## PF3D7_0109500, N-acetyltransferase, GNAT family, putative in Plasmodium falciparum

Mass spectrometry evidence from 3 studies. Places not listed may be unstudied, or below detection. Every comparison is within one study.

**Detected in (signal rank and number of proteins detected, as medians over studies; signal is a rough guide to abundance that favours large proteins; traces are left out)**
* asexual blood stage (Plasmodium falciparum with Homo sapiens); #1600 of 5900 (1 study)
* cultured cells; #1800 of 3500 (1 study)
* gametocytes; #3200 of 4700 (1 study)